# ELG1 (Telomere length regulation protein ELG1) in Saccharomyces cerevisiae

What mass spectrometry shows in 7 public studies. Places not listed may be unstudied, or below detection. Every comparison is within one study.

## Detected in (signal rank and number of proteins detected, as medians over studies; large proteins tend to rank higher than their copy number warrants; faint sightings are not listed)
• cultured cells  rank 2200 of 4100 (5 studies, 1900 to 3000)

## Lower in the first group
• desiccated and rehydrated soluble fraction vs total lysate, in clarified lysate of Saccharomyces cerevisiae BY4742 cells from log-phase culture: 1.7-fold (n=3)

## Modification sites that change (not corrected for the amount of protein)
• S6 phosphorylation (Q12050): starvation vs exponential growth, in Saccharomyces cerevisiae BY4741 cells: 3.9-fold higher (n=2)